**pqsC 2-heptyl-4(1H)-quinolone synthase subunit PqsC in Pseudomonas aeruginosa**

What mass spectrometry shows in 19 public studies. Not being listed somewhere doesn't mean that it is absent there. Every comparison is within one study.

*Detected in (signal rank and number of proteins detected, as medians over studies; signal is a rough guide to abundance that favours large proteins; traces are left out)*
* cultured cells | #350 of 2800 (15 studies, middle half 210 to 780)
* pellicle biofilm | #600 of 1800 (1 study)
* cultured cells (Pseudomonas aeruginosa with Pseudomonas phage phiKZ) | #890 of 3000 (2 studies, 820 to 970)
* cultured cells (Pseudomonas aeruginosa with Pseudomonas phage WCHPA-P1) | #1300 of 3400 (1 study)
* intracellular in epithelial cells (Pseudomonas aeruginosa with Homo sapiens) | #2600 of 4200 (1 study)

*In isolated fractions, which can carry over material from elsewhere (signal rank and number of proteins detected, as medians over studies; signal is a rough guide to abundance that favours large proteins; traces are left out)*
* cultured cells, cell surface | #170 of 930 (1 study)
* cultured cells, polyphosphate granule-enriched pellet | #200 of 720 (1 study)
* cultured cells, membranes | #520 of 3600 (1 study)

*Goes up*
* Pseudomonas aeruginosa UCBPP-PA14 cells in MOPS minimal medium; nutrient-replete growth vs 48 h nitrogen starvation: 3x (n=4)

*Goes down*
* Pseudomonas aeruginosa clinical isolate LESB58 grown in cation-adjusted Mueller-Hinton broth; hydrogen peroxide (2 h) vs untreated 2 h control: 2.8x (n=4)
* Pseudomonas aeruginosa cultured in LB medium to early stationary phase; oxaborole-resistant mutant 5 vs wild type: 2.2x (n=4)
* Pseudomonas aeruginosa cultured in LB medium to early stationary phase; oxaborole-resistant mutant 7 vs wild type: 2x (n=4)
* Pseudomonas aeruginosa cultured in LB medium to early stationary phase; oxaborole-resistant mutant 11 vs wild type: 2.7x (n=4)
* Pseudomonas aeruginosa PAO1 cells; 10 µM D3 vs DMSO: 1.9x (n=4)

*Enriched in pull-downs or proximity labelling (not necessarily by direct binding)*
* streptavidin enrichments of D3 probe-labelled proteins from Pseudomonas aeruginosa PAO1 cells; 20 µM D3 probe enrichment vs DMSO: 7.4x (n=4)
* streptavidin enrichments of D3 probe-labelled proteins from Pseudomonas aeruginosa PAO1 cells; 50 µM D3 probe enrichment vs DMSO: 7x (n=4)
* streptavidin enrichments of D3 probe-labelled proteins from Pseudomonas aeruginosa PAO1 cells; 100 µM D3 probe enrichment vs DMSO: 6.9x (n=4)
* streptavidin enrichments of D3 probe-labelled proteins from Pseudomonas aeruginosa PAO1 cells; 10 µM D3 probe enrichment vs DMSO: 9.5x (n=4)